**Escherichia coli lpxD UDP-3-O-(3-hydroxymyristoyl)glucosamine N-acyltransferase**

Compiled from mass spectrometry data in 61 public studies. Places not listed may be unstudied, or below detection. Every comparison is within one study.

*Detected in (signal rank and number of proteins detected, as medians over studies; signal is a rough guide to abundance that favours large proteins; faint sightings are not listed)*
- cultured cells (Escherichia coli with Escherichia virus T7) | no. 810 of 2700 (1 study)
- cultured cells (Escherichia coli with Escherichia phage hildybeyeler) | no. 820 of 2400 (1 study)
- cultured cells (Escherichia coli with Piromyces finnis) | no. 700 of 1600 (1 study)
- cultured cells | no. 760 of 1800 (53 studies, middle half 610 to 840)
- biofilm | no. 880 of 2100 (2 studies)

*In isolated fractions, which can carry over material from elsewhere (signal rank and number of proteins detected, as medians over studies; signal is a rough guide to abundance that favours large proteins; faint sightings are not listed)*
- cultured cells, 50S ribosomal subunits | no. 100 of 560 (1 study)
- cultured cells, soluble high molecular weight fraction | no. 310 of 1800 (1 study)
- cultured cells, soluble fraction | no. 540 of 2100 (1 study)

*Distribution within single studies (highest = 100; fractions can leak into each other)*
- fractions of cultured cells: membrane vesicles, gradient fraction 2 100, membrane vesicles, gradient fraction 11 62, membrane vesicles, gradient fraction 3 56, membrane vesicles, gradient fraction 8 53, down to membrane vesicles, gradient fraction 5 36

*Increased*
- Escherichia coli W3110 Δrha cells carrying a rhamnose-inducible expression vector, grown in LB; periplasmic hGH production (Hbp signal peptide) vs empty vector: 1.5-fold (n=3)
- Escherichia coli K-12 cells growing in LB; 90 min outgrowth vs stationary phase (0 min): 2-fold (n=2)
- OOPS interphase (protein-RNA adducts) from UV-cross-linked Escherichia coli cells; RNase digestion vs no RNase: 1.8-fold (n=4)
- Escherichia coli BW25113 cells grown anaerobically in LB with nitrate; tusA deletion vs wild type: 1.6-fold (n=3)
- Escherichia coli cells grown in M9 minimal medium; glucose plus casamino acids vs glucose only, strain LY177: 2.6-fold (n=3)

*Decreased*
- Escherichia coli K-12 cells; editing-deficient IleRS vs wild-type IleRS, both with clpB deletion and norvaline added: quantified only in wt Nva (n=4)
- Escherichia coli K-12 cells; valine added vs no addition, editing-deficient IleRS with clpB deletion: quantified only in ed dclpB blank (n=4)
- Escherichia coli K-12 cells; norvaline added vs no addition, editing-deficient IleRS with clpB deletion: quantified only in ed dclpB blank (n=4)
- Escherichia coli K-12 MG1655 cells grown in MOPS glucose minimal medium; aerobic vs anaerobic growth, wild type: 2.4-fold (n=3)
- Escherichia coli cells grown in M9 minimal medium; strain LY177 vs strain BW25113, both in glucose: 1.9-fold (n=3)

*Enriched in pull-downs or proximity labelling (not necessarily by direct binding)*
- anti-FLAG pull-downs from Escherichia coli K12 lysate with TEV elution; RpoB-SPA pull-down vs untagged K12 mock pull-down: 3.1-fold (n=3, technical repeats)
- soluble lysate of Escherichia coli on Ni-NTA columns; Resc4 pull-down vs column without bait: 9.4-fold (n=2)